# dlat (Acetyltransferase component of pyruvate dehydrogenase complex) in Danio rerio

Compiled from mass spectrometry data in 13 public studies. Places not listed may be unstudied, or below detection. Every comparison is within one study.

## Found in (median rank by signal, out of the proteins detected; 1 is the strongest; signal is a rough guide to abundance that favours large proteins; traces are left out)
ventricle	rank 100 of 5000 (1 study)
atrium	rank 130 of 5300 (1 study)
sperm	rank 150 of 4700 (1 study)
heart	rank 120 of 1200 (1 study)
heart atrium	rank 150 of 830 (1 study)
heart ventricle	rank 120 of 440 (1 study)
eye	rank 370 of 2700 (1 study)
PAC2 cells	rank 660 of 6400 (1 study)
larva	rank 640 of 3700 (2 studies, 590 to 680)
larval trunk	rank 840 of 5700 (1 study)
liver	rank 980 of 5200 (1 study)
endothelial cells	rank 1100 of 2000 (1 study)

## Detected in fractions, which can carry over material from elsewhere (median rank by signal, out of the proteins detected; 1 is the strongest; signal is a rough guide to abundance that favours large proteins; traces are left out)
retina photoreceptors, outer segments	rank 75 of 1000 (1 study)
skeletal muscle, mitochondria	rank 140 of 1100 (1 study)